**sir-2.1 NAD-dependent protein deacetylase sir-2.1, Caenorhabditis elegans [Q21921]**

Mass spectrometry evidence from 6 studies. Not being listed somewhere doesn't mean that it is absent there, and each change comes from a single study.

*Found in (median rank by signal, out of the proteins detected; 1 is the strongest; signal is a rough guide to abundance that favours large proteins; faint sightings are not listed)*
young adult  no. 3000 of 5200 (2 studies, 2700 to 3200)
L4 larva  no. 3900 of 6000 (1 study)
whole animal  no. 4100 of 6000 (1 study)

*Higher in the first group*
UV-B (60 mJ/cm2, 6 h) vs mock treatment [whole L1 larvae of Caenorhabditis elegans (wild type N2)]: 1.5× (n=5)
UV-B (60 mJ/cm2, 6 h) vs mock treatment [whole L1 larvae of Caenorhabditis elegans lin-52(n771) mutants]: 1.6× (n=5)

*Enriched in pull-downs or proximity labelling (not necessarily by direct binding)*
Sip1 pull-down vs pre-immune serum control, at 37 °C [antiserum co-immunoprecipitations from lysate of mixed-stage Caenorhabditis elegans worms]: quantified only in Sip1 37 °C (n=3)
Hsp16.2 pull-down vs pre-immune serum control, at 37 °C [antiserum co-immunoprecipitations from lysate of mixed-stage Caenorhabditis elegans worms]: quantified only in Hsp16.2 37 °C (n=3)